Polar metabolites in the 2 cm root segment of the Arabidopsis thaliana sweet2 mutant

SWEET2 is a sugar uniporter on the root vacuole membrane that helps retain glucose inside root cells. sweet2 mutant plants were grown for three weeks on ArtSoil, and the root segment nearest the tip was profiled for polar metabolites by GC-MS after derivatization.

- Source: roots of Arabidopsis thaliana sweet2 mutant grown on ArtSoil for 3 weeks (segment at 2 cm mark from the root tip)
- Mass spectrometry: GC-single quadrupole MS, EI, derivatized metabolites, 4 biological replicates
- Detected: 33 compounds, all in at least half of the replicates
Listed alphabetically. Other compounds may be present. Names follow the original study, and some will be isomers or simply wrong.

- Alanine
- Asparagine
- Aspartic acid
- Citric acid or Isocitric acid
- Fructose
- Fumaric acid
- GABA
- Gluconic acid
- Glucose
- Glutamic acid
- Glutamine
- Glyceric acid
- Glycerol
- Glycine
- Hexose phosphate
- Isoleucine
- Leucine
- Lysine
- Malic acid
- Mannitol
- Methionine
- myo-Inositol
- Phenylalanine
- Proline
- Pyroglutamic acid
- Pyruvic acid
- Raffinose
- Serine
- Sorbitol
- Succinic acid
- Sucrose
- Threonine
- Valine

Mannitol and sorbitol are unusual in Arabidopsis and may partly reflect microbes on the soil-grown roots.